Mesencephalic astrocyte-derived neurotrophic factor (Manf) in Mesocricetus auratus

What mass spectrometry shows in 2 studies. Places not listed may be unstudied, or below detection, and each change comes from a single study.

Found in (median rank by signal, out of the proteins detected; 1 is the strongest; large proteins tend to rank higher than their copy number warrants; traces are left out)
- BHK-21 cells: no. 1300 of 7000 (1 study)
- inferior colliculus: no. 3100 of 5000 (1 study)

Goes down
- 4 °C cold exposure vs 37 °C [hamster BHK-21 fibroblast cells]: 1.4× (n=4)